UQCRC1 Uncharacterized protein in Cavia porcellus

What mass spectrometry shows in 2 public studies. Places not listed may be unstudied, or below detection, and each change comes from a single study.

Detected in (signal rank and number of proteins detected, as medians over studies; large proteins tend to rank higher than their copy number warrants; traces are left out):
  retina — no. 380 of 6600 (1 study)
  cochlea — no. 300 of 1300 (1 study)
  choroid — no. 790 of 6700 (1 study)
  sclera — no. 760 of 6100 (1 study)